## Glutamine synthetase (A0A287UP01) in Hordeum vulgare

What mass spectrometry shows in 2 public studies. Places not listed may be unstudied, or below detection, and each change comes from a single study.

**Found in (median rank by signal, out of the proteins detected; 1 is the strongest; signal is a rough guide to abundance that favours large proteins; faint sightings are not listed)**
* root tip: rank 78 of 3900 (1 study)
* root: rank 110 of 1900 (1 study)
* shoot: rank 180 of 1800 (1 study)

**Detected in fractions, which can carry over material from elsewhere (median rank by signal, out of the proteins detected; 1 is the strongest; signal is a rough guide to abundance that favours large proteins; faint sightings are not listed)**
* root tip, chromosome-depleted fraction: rank 1100 of 4200 (1 study)